**Proteins in Pseudomonas aeruginosa SJTD-1 culture supernatant from glucose and n-tetracosane cultures**

Pseudomonas aeruginosa SJTD-1 is an environmental strain that tolerates and degrades long-chain alkanes such as n-tetracosane (C24). Cells were grown to mid-exponential phase in minimal medium with either glucose or n-tetracosane as the carbon source. The proteins left in the culture fluid after the cells were spun out were digested and identified, with both growth conditions combined into one list. Identifications were matched against the reference strain PAO1 protein database.

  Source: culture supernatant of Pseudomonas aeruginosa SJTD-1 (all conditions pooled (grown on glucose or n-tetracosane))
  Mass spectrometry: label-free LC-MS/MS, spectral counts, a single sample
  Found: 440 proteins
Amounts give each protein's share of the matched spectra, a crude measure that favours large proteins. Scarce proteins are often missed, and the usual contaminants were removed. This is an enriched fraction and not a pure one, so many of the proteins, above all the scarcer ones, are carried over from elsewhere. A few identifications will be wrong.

symbol	accession	protein name	share (%)
PA4625	Q9HVG6	Filamentous haemagglutinin FhaB/tRNA nuclease CdiA-like TPS domain-containing protein	5.7
oprF	P13794	Outer membrane porin F	2.6
groEL	P30718	Chaperonin GroEL	2.1
fliD	Q9K3C5	B-type flagellar hook-associated protein 2	1.9
lap	Q9HZQ8	Aminopeptidase	1.8
rpoB	Q51561	DNA-directed RNA polymerase subunit beta	1.8
rpoC	Q9HWC9	DNA-directed RNA polymerase subunit beta'	1.4
fliC	P72151	B-type flagellin	1.4
lasB	P14756	Elastase	1.1
acnB	Q9I2V5	Aconitate hydratase B	1
glcB	Q9I636	Malate synthase G	0.99
impA	Q9I5W4	Immunomodulating metalloprotease	0.99
lpdG	Q9I3D1	Dihydrolipoyl dehydrogenase	0.98
ndk	Q59636	Nucleoside diphosphate kinase	0.94
atpA	Q9HT18	ATP synthase subunit alpha	0.92
PA3190	Q9HZ48	Probable binding protein component of ABC sugar transporter	0.92
tufA	P09591	Elongation factor Tu	0.84
cbpD	Q9I589	Chitin-binding protein CbpD	0.8
atpD	Q9HT20	ATP synthase subunit beta	0.8
rpsA	Q9HZ71	Small ribosomal subunit protein bS1	0.79
pnp	Q9HV59	Polyribonucleotide nucleotidyltransferase	0.74
rplA	Q9HWC6	Large ribosomal subunit protein uL1	0.7
ilvC	Q9HVA2	Ketol-acid reductoisomerase (NADP(+))	0.7
sucB	Q9I3D2	Dihydrolipoyllysine-residue succinyltransferase component of 2-oxoglutarate dehydrogenase complex	0.7
PA5505	Q9HT68	Probable TonB-dependent receptor	0.68
aceE	Q59637	Pyruvate dehydrogenase E1 component	0.66
aceF	Q59638	Dihydrolipoyllysine-residue acetyltransferase component of pyruvate dehydrogenase complex	0.63
icmP	Q9HW32	Insulin-cleaving metalloproteinase outer membrane protein	0.62
pal	Q9I4Z4	Peptidoglycan-associated lipoprotein	0.6
PA2634	Q9I0K4	Isocitrate lyase	0.59
dsbA	P0C2B2	Thiol:disulfide interchange protein DsbA	0.55
dnaK	Q9HV43	Chaperone protein DnaK	0.54
fadB	Q9HZJ2	Fatty acid oxidation complex subunit alpha	0.54
aprA	Q03023	Serralysin	0.54
fptA	P42512	Fe(3+)-pyochelin receptor	0.52
icd	Q9I0L5	Isocitrate dehydrogenase	0.52
sucA	Q9I3D3	2-oxoglutarate dehydrogenase (E1 subunit)	0.52
pckA	Q9HTZ7	Phosphoenolpyruvate carboxykinase (ATP)	0.51
pra	G3XDA9	Protein activator	0.51
oprI	P11221	Major outer membrane lipoprotein	0.5
fusA	Q9HWD2	Elongation factor G 1	0.5
PA3922	Q9HX91	Uncharacterized protein PA3922	0.48
PA2760	Q9I083	Probable outer membrane protein	0.48
PA0423	Q9I690	UPF0312 protein PA0423	0.47
PA1342	Q9I402	L-glutamate/L-aspartate-binding protein	0.47
ilvE	O86428	Branched-chain-amino-acid aminotransferase	0.44
rplB	Q9HWD8	Large ribosomal subunit protein uL2	0.43
rplU	Q9HVL6	Large ribosomal subunit protein bL21	0.42
metK	Q9I5Z0	S-adenosylmethionine synthase	0.4
PA3262	Q9HYX8	Peptidyl-prolyl cis-trans isomerase	0.39
ribH	Q9HWX5	6,7-dimethyl-8-ribityllumazine synthase	0.38
PA5339	Q9HTL9	RidA family protein	0.38
sdhA	Q9I3D5	Succinate dehydrogenase flavoprotein subunit	0.38
mliC	Q9I574	Membrane-bound lysozyme inhibitor of C-type lysozyme	0.38
htpG	Q9I3C5	Chaperone protein HtpG	0.38
PA5435	Q9HTD1	Probable transcarboxylase subunit	0.38
accB	P37799	Biotin carboxyl carrier protein of acetyl-CoA carboxylase	0.35
rpsG	Q9HWD1	Small ribosomal subunit protein uS7	0.35
exaA	Q9Z4J7	Quinoprotein ethanol dehydrogenase	0.35
gdhB	Q9HZE0	NAD-specific glutamate dehydrogenase	0.35
lptF	Q9HXU8	Lipotoxon F, LptF	0.34
atpF	Q9HT16	ATP synthase subunit b	0.34
pslE	Q9I1N4	PslE	0.34
PA2953	Q9HZP5	Electron transfer flavoprotein-ubiquinone oxidoreductase	0.31
PA3329	Q9HYR6	Phthiocerol/phthiodiolone dimycocerosyl transferase	0.31
PA5046	Q9HUD3	Malic enzyme	0.31
rpsD	O52759	Small ribosomal subunit protein uS4	0.31
PA3021	Q9HZI5	Lysozyme inhibitor LprI-like N-terminal domain-containing protein	0.31
PA0588	Q9I5U9	PrkA AAA domain-containing protein	0.31
katA	O52762	Catalase A	0.31
PA5076	Q9HUA7	Probable binding protein component of ABC transporter	0.31
cysP	Q9I3L9	Thiosulfate-binding protein	0.29
rpoA	O52760	DNA-directed RNA polymerase subunit alpha	0.29
glnA	Q9HU65	Glutamine synthetase	0.29
rpsC	Q9HWE1	Small ribosomal subunit protein uS3	0.29
PA4739	Q9HV60	Osmotically-inducible protein Y	0.28
PA0315	Q9I6H6	DUF4399 domain-containing protein	0.28
zwf	O68282	Glucose-6-phosphate 1-dehydrogenase	0.28
rplP	Q9HWE2	Large ribosomal subunit protein uL16	0.28
trxA	Q9X2T1	Thioredoxin	0.28
rplE	Q9HWE7	Large ribosomal subunit protein uL5	0.28
PA1874	Q9I2M3	BapA prefix-like domain-containing protein	0.28
sbp	Q9I6K7	Sulfate-binding protein	0.27
azu	P00282	Azurin	0.27
PA3001	Q9HZK4	Glyceraldehyde-3-phosphate dehydrogenase	0.27
rplR	Q9HWF1	Large ribosomal subunit protein uL18	0.27
thrS	Q9I099	Threonine--tRNA ligase	0.27
rpsI	Q9HVY3	Small ribosomal subunit protein uS9	0.27
infB	Q9HV55	Translation initiation factor IF-2	0.27
asd	Q51344	Aspartate-semialdehyde dehydrogenase	0.27
groES	P30720	Co-chaperonin GroES	0.25
aotJ	G3XD47	L-arginine-binding protein	0.25
rpsM	Q9HWF7	Small ribosomal subunit protein uS13	0.25
rplF	Q9HWF0	Large ribosomal subunit protein uL6	0.25
PA0122	Q9I710	Hemolysin	0.25
rplD	Q9HWD6	Large ribosomal subunit protein uL4	0.25
arcB	P08308	Ornithine carbamoyltransferase, catabolic	0.25
metE	P57703	5-methyltetrahydropteroyltriglutamate--homocysteine methyltransferase	0.25
sucC	P53593	Succinate--CoA ligase [ADP-forming] subunit beta	0.25
guaB	Q9HXM5	Inosine-5'-monophosphate dehydrogenase	0.25
spuD	Q9I6J1	Putrescine-binding periplasmic protein SpuD	0.25
PA1041	Q9I4T3	Probable outer membrane protein	0.25
rplJ	Q9HWC7	Large ribosomal subunit protein uL10	0.24
hupB	P05384	DNA-binding protein HU-beta	0.24
PA4974	Q9HUJ1	Probable outer membrane protein	0.24
PA0508	Q9I610	Probable acyl-CoA dehydrogenase	0.24
PA3785	Q9HXL0	Copper chaperone PCu(A)C	0.24
PA2069	Q9I246	Probable carbamoyl transferase	0.24
gltA	P14165	Citrate synthase	0.24
oprB	Q51485	Porin B	0.24
rubA1	Q9HTK7	Rubredoxin-1	0.23
PA0364	Q9I6D0	Probable oxidoreductase	0.23
PA0938	Q9I520	Chain-length determining protein	0.23
purL	Q9HXN2	Phosphoribosylformylglycinamidine synthase	0.23
glnS	Q9I2U8	Glutamine--tRNA ligase	0.23
argC	Q9I5Q9	N-acetyl-gamma-glutamyl-phosphate reductase	0.23
rplO	Q9HWF4	Large ribosomal subunit protein uL15	0.23
PA3836	Q9HXG8	ABC transporter substrate-binding protein	0.21
fpr	Q9HYK7	Ferredoxin--NADP reductase	0.21
rne	Q9HZM8	Ribonuclease E	0.21
sdhB	Q9I3D4	Succinate dehydrogenase (B subunit)	0.21
surA	Q9I5U3	Chaperone SurA	0.21
PA0506	Q9I612	Probable acyl-CoA dehydrogenase	0.21
oprE	G3XDA5	Anaerobically-induced outer membrane porin OprE	0.21
pgk	Q9I5Y4	Phosphoglycerate kinase	0.21
ahcY	Q9I685	Adenosylhomocysteinase	0.21
rplS	Q9HXQ2	Large ribosomal subunit protein bL19	0.2
PA3313	Q9HYT1	Solute-binding protein family 3/N-terminal domain-containing protein	0.2
gltX	Q9XCL6	Glutamate--tRNA ligase	0.2
aspC	P72173	Aspartate aminotransferase	0.2
rplY	Q9HVC4	Large ribosomal subunit protein bL25	0.2
PA5178	Q9HU11	Potassium binding protein Kbp	0.2
PA4611	Q9HVH9	DUF465 domain-containing protein	0.2
PA5153	Q9HU31	Amino acid (Lysine/arginine/ornithine/histidine/octopine) ABC transporter periplasmic binding protein	0.2
PA1464	G3XD72	Probable purine-binding chemotaxis protein	0.19
PA1159	Q9I4H8	Probable cold-shock protein	0.19
acpP1	O54439	Acyl carrier protein 1	0.19
PA1053	Q9I4S1	Glycine zipper 2TM domain-containing protein	0.19
secD	Q9HXI1	Protein translocase subunit SecD	0.19
pykA	Q9HW72	Pyruvate kinase	0.19
ileS	Q9HVM4	Isoleucine--tRNA ligase	0.19
etfB	Q9HZP6	Electron transfer flavoprotein subunit beta	0.19
gyrA	P48372	DNA gyrase subunit A	0.17
hflK	Q9HUM2	Protein HflK	0.17
fadD1	Q9HYU4	Long-chain-fatty-acid--CoA ligase	0.17
PA1830	Q9I2R5	SCP2 domain-containing protein	0.17
PA4431	Q9HVY4	Ubiquinol-cytochrome c reductase iron-sulfur subunit	0.17
rplK	Q9HWC5	Large ribosomal subunit protein uL11	0.17
PA4624	Q9HVG7	POTRA domain-containing protein	0.17
PA3327	Q9HYR8	Probable non-ribosomal peptide synthetase	0.17
PA3187	Q9HZ51	Probable ATP-binding component of ABC transporter	0.17
PA4437	Q9HVX8	Tetratricopeptide repeat protein	0.17
pepA	O68822	Cytosol aminopeptidase	0.17
edd	P31961	Phosphogluconate dehydratase	0.17
flgK	Q9I4P3	Flagellar hook-associated protein 1 FlgK	0.17
PA0070	Q9I762	Glycine zipper domain-containing protein	0.17
arcA	P13981	Arginine deiminase	0.17
dnaJ	Q9HV44	Chaperone protein DnaJ	0.17
PA4639	Q9HVF2	Lipoprotein	0.17
acnA	Q9I3F5	Aconitate hydratase A	0.16
pchE	G3XCV2	Pyochelin synthetase PchE	0.16
rplN	Q9HWE5	Large ribosomal subunit protein uL14	0.16
PA2770	Q9I073	Uncharacterized isomerase PA2770	0.16
PA1093	Q9I4N7	Flagellar protein FlaG	0.16
calB	Q9I6C8	Probable coniferyl aldehyde dehydrogenase	0.16
glyA3	Q9HVI7	Serine hydroxymethyltransferase 3	0.16
pyrC	P72170	Dihydroorotase	0.16
dksA	G3XD14	RNA polymerase-binding transcription factor DksA	0.16
hupA	Q9HTL0	DNA-binding protein HU-alpha	0.16
PA2378	Q9I1A1	Probable aldehyde dehydrogenase	0.16
tig	Q9I2U2	Trigger factor	0.16
oprM	Q51487	Outer membrane protein OprM	0.16
PA0039	Q9I793	DUF1161 domain-containing protein	0.16
PA3940	Q9HX76	Probable DNA binding protein	0.16
PA1216	Q9I4C2	Methyltransferase domain-containing protein	0.16
yidC	Q9HT06	Membrane protein insertase YidC	0.16
grpE	Q9HV42	Protein GrpE	0.16
gltB	Q9HUD5	Glutamate synthase large chain	0.16
idh	Q9I0L4	Isocitrate dehydrogenase	0.16
pqsC	Q9I4X1	2-heptyl-4(1H)-quinolone synthase subunit PqsC	0.16
napA	Q9I4G3	Periplasmic nitrate reductase	0.16
PA0745	Q9I5I4	Probable enoyl-CoA hydratase/isomerase	0.15
PA1324	Q9I420	Carboxypeptidase regulatory-like domain-containing protein	0.15
cysI	Q9I2Q7	Sulfite reductase	0.15
PA4441	Q9HVX4	Z-ring associated protein G	0.15
PA5303	Q9HTQ1	RidA family protein	0.15
oprG	Q9HWW1	Outer membrane protein OprG	0.15
leuS	Q9HX33	Leucine--tRNA ligase	0.15
PA0456	Q9I662	Probable cold-shock protein	0.15
cysK	Q9I0D3	Cysteine synthase	0.15
dapA	Q9I4W3	4-hydroxy-tetrahydrodipicolinate synthase	0.15
ppiB	Q9I2U9	Peptidyl-prolyl cis-trans isomerase	0.15
carB	P38100	Carbamoyl phosphate synthase large chain	0.15
hflC	Q9HUM3	Protein HflC	0.15
pmbA	Q9HVU9	PmbA protein	0.15
pepN	Q9HZC5	Aminopeptidase N	0.15
clpB	Q9HVN5	Chaperone protein ClpB	0.15
PA0388	Q9I6A7	DUF4426 domain-containing protein	0.15
davT	Q9I6M4	5-aminovalerate aminotransferase DavT	0.15
PA2659	Q9I0H9	PepSY domain-containing protein	0.15
PA5033	Q9HUD6	Uncharacterized protein	0.13
frr	O82853	Ribosome-recycling factor	0.13
rpsF	Q9HUM9	Small ribosomal subunit protein bS6	0.13
mscL	Q9HVH7	Large-conductance mechanosensitive channel	0.13
fdxA	Q9HY07	Ferredoxin 1	0.13
PA1597	Q9I3C4	Dienelactone hydrolase domain-containing protein	0.13
fba	Q9I5Y1	Fructose-bisphosphate aldolase	0.13
PA1339	Q9I405	Amino acid ABC transporter ATP binding protein	0.13
PA2462	Q9I120	Filamentous haemagglutinin FhaB/tRNA nuclease CdiA-like TPS domain-containing protein	0.13
alaS	Q9I553	Alanine--tRNA ligase	0.13
tal	Q9I047	Transaldolase	0.13
fimV	Q9HZA6	Motility hub protein FimV	0.13
rplL	Q9HWC8	Large ribosomal subunit protein bL12	0.13
nusA	Q9HV54	Transcription termination/antitermination protein NusA	0.13
PA4842	Q9HUW8	DUF2333 family protein	0.13
aspS	Q51422	Aspartate--tRNA(Asp/Asn) ligase	0.13
PA3038	Q9HZH0	Probable porin	0.13
ppsA	Q9I2W9	Phosphoenolpyruvate synthase	0.13
serA	Q9I6H5	D-3-phosphoglycerate dehydrogenase	0.13
atoB	Q9I2A8	Acetyl-CoA acetyltransferase	0.12
fabV	Q9HZP8	Enoyl-[acyl-carrier-protein] reductase [NADH]	0.12
bamE	O68562	Outer membrane protein assembly factor BamE	0.12
xcpT	Q00514	Type II secretion system core protein G	0.12
atpB	Q9HT14	ATP synthase subunit a	0.12
nusG	Q9HWC4	Transcription termination/antitermination protein NusG	0.12
rplX	Q9HWE6	Large ribosomal subunit protein uL24	0.12
pslD	Q9I1N5	PslD	0.12
PA1967	Q9I2D7	Uncharacterized protein	0.12
rplM	Q9HVY2	Large ribosomal subunit protein uL13	0.12
PA4496	Q9HVS5	Probable binding protein component of ABC transporter	0.12
dacC	G3XD74	D-ala-D-ala-carboxypeptidase	0.12
PA2452	Q9I130	Enterochelin esterase N-terminal domain-containing protein	0.12
lepB	Q9I5G7	Signal peptidase I	0.12
gcd	Q9I1I5	Glucose dehydrogenase	0.12
ppiD	Q9I2T8	Peptidylprolyl isomerase	0.12
cysM	Q9I526	Cysteine synthase B	0.12
eda	O68283	2-dehydro-3-deoxy-phosphogluconate aldolase	0.12
pctA	G3XD24	Methyl-accepting chemotaxis protein PctA	0.12
PA3286	Q9HYV7	Beta-ketodecanoyl-[acyl-carrier-protein] synthase	0.12
PA2402	Q9I179	Probable non-ribosomal peptide synthetase	0.12
tsf	O82851	Elongation factor Ts	0.12
algC	P26276	Phosphomannomutase/phosphoglucomutase	0.12
tolB	P50601	Tol-Pal system protein TolB	0.12
PA4675	Q9HVC0	Probable TonB-dependent receptor	0.11
fpvA	P48632	Ferripyoverdine receptor	0.11
PA4022	Q9HX05	Probable aldehyde dehydrogenase	0.11
rpmF	Q9HZN4	Large ribosomal subunit protein bL32	0.11
rpmB	Q9HTN8	Large ribosomal subunit protein bL28	0.11
PA2323	Q9I1F5	Probable glyceraldehyde-3-phosphate dehydrogenase	0.11
lip	P26876	Triacylglycerol lipase	0.11
argF	P11724	Ornithine carbamoyltransferase, anabolic	0.11
PA0563	Q9I5X3	DUF805 domain-containing protein	0.11
PA4913	Q9HUQ0	Amino acid binding protein	0.11
PA4131	Q9HWQ0	Probable iron-sulfur protein	0.11
prpC	Q9I5E3	Citrate synthase	0.11
pslB	Q9I1N7	Alginate biosynthesis protein AlgA	0.11
braC	P21175	Leucine-, isoleucine-, valine-, threonine-, and alanine-binding protein	0.11
hfq	Q9HUM0	RNA-binding protein Hfq	0.11
mcpB	Q9I6V6	Methyl-accepting chemotaxis protein McpB	0.11
rhlE	Q9I689	ATP-dependent RNA helicase RhlE	0.11
gcvP1	Q9I137	Glycine dehydrogenase (decarboxylating) 1	0.11
lptE	Q9HX32	LPS-assembly lipoprotein LptE	0.11
pgi	Q9HV67	Glucose-6-phosphate isomerase	0.11
sthA	P57112	Soluble pyridine nucleotide transhydrogenase	0.11
oprD	P32722	Porin D	0.11
pyrE	P50587	Orotate phosphoribosyltransferase	0.11
mexA	P52477	Multidrug resistance protein MexA	0.11
argS	Q9HUC8	Arginine--tRNA ligase	0.11
greA	Q9HV46	Transcription elongation factor GreA	0.11
rplV	Q9HWE0	Large ribosomal subunit protein uL22	0.11
prc	Q9HYY3	Periplasmic tail-specific protease	0.11
rplT	Q9I0A2	Large ribosomal subunit protein bL20	0.11
tktA	Q9I5Y8	Transketolase	0.11
tssK1	Q9I753	Type VI secretion system baseplate component TssK1	0.11
prlC	Q9I765	Oligopeptidase A	0.11
lptD	Q9I5U2	LPS-assembly protein LptD	0.094
flgM	Q9HYP5	Negative regulator of flagellin synthesis	0.094
PA3691	Q9HXU9	DUF4398 domain-containing protein	0.094
bamB	Q9HXJ7	Outer membrane protein assembly factor BamB	0.094
dnaN	Q9I7C4	Beta sliding clamp	0.094
fahA	Q9I2A2	Fumarylacetoacetase	0.094
pdxJ	Q9I5G5	Pyridoxine 5'-phosphate synthase	0.094
PA5312	Q9HTP2	Probable aldehyde dehydrogenase	0.094
gshB	Q9I697	Glutathione synthetase	0.094
hcp1	Q9I747	Protein hcp1	0.094
cycB	Q9HTQ4	Cytochrome c5	0.094
PA4223	Q9HWG6	Probable ATP-binding component of ABC transporter	0.094
PA4429	Q9HVY6	Probable cytochrome c1	0.094
rmlA	Q9HU22	Glucose-1-phosphate thymidylyltransferase	0.094
PA4333	Q9HW68	Fumarate hydratase class I	0.094
gdhA	Q9HVJ7	Glutamate dehydrogenase	0.094
PA2553	Q9I0T1	Probable acyl-CoA thiolase	0.094
PA0329	Q9I6G2	UPF0339 protein PA0329	0.094
gbt	Q9HZC6	Glycine betaine transmethylase	0.094
argG	Q9HY84	Argininosuccinate synthase	0.094
adk	Q9HXV4	Adenylate kinase	0.094
PA4199	Q9HWI2	Probable acyl-CoA dehydrogenase	0.094
rpsE	Q9HWF2	Small ribosomal subunit protein uS5	0.094
rplW	Q9HWD7	Large ribosomal subunit protein uL23	0.094
purU1	Q9HW87	Formyltetrahydrofolate deformylase	0.094
speC	Q9HVQ3	Ornithine decarboxylase	0.094
rnr	Q9HUM7	Ribonuclease R	0.094
leuB	Q51375	3-isopropylmalate dehydrogenase	0.094
accC	P37798	Biotin carboxylase	0.094
algR	P26275	Positive alginate biosynthesis regulatory protein	0.094
fabB	Q9I3B2	Beta-ketoacyl-ACP synthase I	0.094
leuC	Q9HZA3	3-isopropylmalate dehydratase large subunit	0.094
PA4163	Q9HWL8	Amidase domain-containing protein	0.094
PA5258	Q9HTT7	Heme biosynthesis operon protein HemX	0.094
PA0833	Q9I5A7	OmpA-like domain-containing protein	0.094
cpoB	G3XDB2	Cell division coordinator CpoB	0.08
accA	Q9HXZ2	Acetyl-coenzyme A carboxylase carboxyl transferase subunit alpha	0.08
tssC1	Q9I748	Type VI secretion system sheath protein TssC1	0.08
rpoD	P26480	RNA polymerase sigma factor RpoD	0.08
PA5305	Q9HTP9	DUF1318 domain-containing protein	0.08
glnK	Q9HTR6	Nitrogen regulatory protein P-II 2	0.08
PA4642	Q9HVF0	Aminopeptidase	0.08
iscS	Q9HXI8	Cysteine desulfurase IscS	0.08
opr86	Q9HXY4	Outer membrane protein assembly factor BamA	0.08
metG	Q9HYC7	Methionine--tRNA ligase	0.08
PA3017	Q9HZI9	Universal stress protein	0.08
PA2920	Q9HZS7	Probable chemotaxis transducer	0.08
PA1784	Q9I2V8	Alginate lyase 2 domain-containing protein	0.08
PA1677	Q9I348	Isochorismatase-like domain-containing protein	0.08
PA1287	Q9I457	Glutathione peroxidase	0.08
PA3908	Q9HXA5	Immunity protein 52 domain-containing protein	0.08
PA0507	Q9I611	Probable acyl-CoA dehydrogenase	0.08
rpsB	O82850	Small ribosomal subunit protein uS2	0.08
rpsQ	Q9HWE4	Small ribosomal subunit protein uS17	0.08
PA0468	Q9I650	Virginiamycin B lyase	0.08
ccoO1	Q9I3G4	Cytochrome c oxidase, cbb3-type, CcoO subunit	0.08
nuoF	Q9I0J7	NADH-quinone oxidoreductase subunit F	0.08
pheT	Q9I0A4	Phenylalanine--tRNA ligase beta subunit	0.08
PA3659	Q9HXY0	Probable aminotransferase	0.08
lysS	Q9HXU0	Lysine--tRNA ligase	0.08
PA4218	Q9HWG8	Probable transporter	0.08
ambE	Q9I1H3	AMB antimetabolite synthetase AmbE	0.08
purA	Q9HUM6	Adenylosuccinate synthetase	0.08
metY	Q9HUE4	Homocysteine synthase	0.08
PA5232	Q9HTV8	Multidrug resistance protein MdtA-like alpha-helical hairpin domain-containing protein	0.08
rplC	Q9HWD5	Large ribosomal subunit protein uL3	0.08
purF	Q51342	Amidophosphoribosyltransferase	0.08
pilQ	P34750	Fimbrial assembly protein PilQ	0.08
gap	P27726	Glyceraldehyde-3-phosphate dehydrogenase	0.08
aroQ1	O30557	3-dehydroquinate dehydratase 1	0.067
PA4430	Q9HVY5	Cytochrome b	0.067
gpmI	Q9HU53	2,3-bisphosphoglycerate-independent phosphoglycerate mutase	0.067
phaF	Q9HUC3	Polyhydroxyalkanoate synthesis protein PhaF	0.067
PA4595	Q9HVJ1	Probable ATP-binding component of ABC transporter	0.067
PA4426	Q9HVY9	BON domain-containing protein	0.067
glpK2	Q51390	Glycerol kinase 2	0.067
pchF	Q9HWG4	Pyochelin synthetase PchF	0.067
PA2765	Q9I078	Dyp-type peroxidase C-terminal domain-containing protein	0.067
secF	Q9HXI2	Protein translocase subunit SecF	0.067
hemB	Q59643	Delta-aminolevulinic acid dehydratase	0.067
nuoC	Q9I0J9	NADH-quinone oxidoreductase subunit C/D	0.067
pilJ	P42257	Protein PilJ	0.067
arcD	P18275	Arginine/ornithine antiporter	0.067
cpo	Q9I0C5	Chloroperoxidase	0.067
PA1767	Q9I2X2	Inactive transglutaminase fused to 7 transmembrane helices	0.067
flgL	Q9I4P2	Flagellar hook-associated protein type 3 FlgL	0.067
clpP2	Q9HYR9	ATP-dependent Clp protease proteolytic subunit 2	0.067
gnuT	Q9ZIJ1	Gluconate permease	0.067
osmC	Q9I773	Osmotically inducible protein OsmC	0.067
purM	Q9I513	Phosphoribosylformylglycinamidine cyclo-ligase	0.067
rdgC	Q9HYX7	Recombination-associated protein RdgC	0.067
lon	Q9I2T9	Lon protease	0.067
bamD	P33641	Outer membrane protein assembly factor BamD	0.067
gatB	Q9HVT7	Aspartyl/glutamyl-tRNA(Asn/Gln) amidotransferase subunit B	0.067
leuA	Q9HXK5	2-isopropylmalate synthase	0.067
PA1759	Q9I2Y0	Probable transcriptional regulator	0.067
lysC	O69077	Aspartokinase	0.067
ftsA	P47203	Cell division protein FtsA	0.067
rho	Q9HTV1	Transcription termination factor Rho	0.067
PA4701	Q9HV96	Aminoglycoside phosphotransferase domain-containing protein	0.067
prs	Q9HVC5	Ribose-phosphate pyrophosphokinase	0.067
PA3309	Q9HYT5	UspA domain-containing protein	0.067
pchD	Q9HWG3	Pyochelin synthase PchD	0.067
PA2451	Q9I131	Esterase	0.054
deaD	Q9I003	ATP-dependent RNA helicase DeaD	0.054
PA3454	Q9HYF2	Probable acyl-CoA thiolase	0.054
PA3729	Q9HXR3	Flotillin family protein	0.054
PA3828	Q9HXH4	Lipopolysaccharide export system permease protein LptF	0.054
valS	Q9HXH0	Valine--tRNA ligase	0.054
ctpM	Q9I0I6	Methyl-accepting chemotaxis protein CtpM	0.054
PA3858	Q9HXE8	Probable amino acid-binding protein	0.054
hisD	Q9HVW9	Histidinol dehydrogenase	0.054
pcnB	Q9HV72	Poly(A) polymerase I	0.054
murD	Q9HVZ9	UDP-N-acetylmuramoylalanine--D-glutamate ligase	0.054
purD	Q9HUV8	Phosphoribosylamine--glycine ligase	0.054
PA2134	Q9I1Y1	DUF4142 domain-containing protein	0.054
PA2044	Q9I271	Cysteine protease	0.054
nrdB	Q9I4I2	Ribonucleoside-diphosphate reductase subunit beta	0.054
PA1033	Q9I4U1	Probable glutathione S-transferase	0.054
PA0959	Q9I500	HIT domain-containing protein	0.054
rpsU	Q9I5V8	Small ribosomal subunit protein bS21	0.054
PA0078	Q9I754	OmpA-like domain-containing protein	0.054
secA	Q9LCT3	Protein translocase subunit SecA	0.054
ftsH	Q9HV48	ATP-dependent zinc metalloprotease FtsH	0.054
PA5359	Q9HTJ9	Lipoprotein	0.054
PA4880	Q9HUT3	Probable bacterioferritin	0.054
pstS	G3XDA8	Phosphate-binding protein PstS	0.054
PA0158	Q9I6X4	Probable Resistance-Nodulation-Cell Division (RND) efflux transporter	0.054
cysA	Q9I6L0	Sulfate/thiosulfate import ATP-binding protein CysA	0.054
PA1930	Q9I2H4	Probable chemotaxis transducer	0.054
pvdA	Q51548	L-ornithine N(5)-monooxygenase	0.054
PA0459	Q9I659	Probable ClpA/B protease ATP binding subunit	0.054
PA3925	G3XD40	Probable acyl-CoA thiolase	0.054
PA4222	Q9HWG7	Probable ATP-binding component of ABC transporter	0.054
ppk	P0DP44	Polyphosphate kinase	0.054
ssb	P40947	Single-stranded DNA-binding protein	0.054
aruG	P80358	Arginine N-succinyltransferase subunit beta	0.054
atpC	Q9HT21	ATP synthase epsilon chain	0.054
adhA	Q9HTD9	Alcohol dehydrogenase	0.054
lasA	P14789	Protease LasA	0.054
PA3731	Q9HXR1	PspA/IM30 family protein	0.04
ispB	Q9HVL5	Octaprenyl-diphosphate synthase	0.04
PA4489	Q9HVT2	Alpha-2-macroglobulin homolog	0.04
ppa	Q9HWZ6	Inorganic pyrophosphatase	0.04
PA3848	Q9HXF8	C4-dicarboxylate ABC transporter substrate-binding protein	0.04
chiC	Q9I1H5	Chitinase	0.04
fadD2	Q9HYU3	Long-chain-fatty-acid--CoA ligase	0.04
ggt	Q9I406	Glutathione hydrolase proenzyme	0.04
nuoB	Q9I0K0	NADH-quinone oxidoreductase subunit B	0.04
topA	Q9HZJ5	DNA topoisomerase 1	0.04
PA4676	Q9HVB9	Carbonic anhydrase	0.04
PA4657	Q9HVD5	Renalase	0.04
PA1011	Q9I4W2	Outer membrane protein assembly factor BamC	0.04
typA	Q9HU67	Regulatory protein TypA	0.04
PA5257	Q9HTT8	HemY N-terminal domain-containing protein	0.04
PA5545	Q9HT29	C4-dicarboxylate ABC transporter	0.04
pntAA	Q14T74	Putative NAD(P) transhydrogenase, subunit alpha part 1	0.04
tolQ	P50598	Tol-Pal system protein TolQ	0.04
qor	P43903	Quinone oxidoreductase	0.04
PA1458	G3XCT6	Probable two-component sensor	0.04
PA1069	Q9I4Q5	Tetratricopeptide repeat protein	0.04
mexB	P52002	Multidrug resistance protein MexB	0.04
atpG	Q9HT19	ATP synthase gamma chain	0.04
PA4606	Q9HVI3	CstA N-terminal domain-containing protein	0.04
PA1288	Q9I456	Probable outer membrane protein	0.04

Classic secreted exoproteins are prominent, including elastase LasB, alkaline protease AprA, the metalloprotease ImpA, aminopeptidase Lap and chitin-binding protein CbpD, along with flagellar components FliC and FliD and the large two-partner-secretion protein encoded by PA4625. Many cytoplasmic proteins also rank high, such as GroEL, RNA polymerase subunits, ribosomal proteins and central-metabolism enzymes, which in a bacterial supernatant usually come from cell lysis or membrane vesicles rather than secretion. Ranking by spectral counts favours very large proteins, which helps explain why the giant PA4625 product heads the list.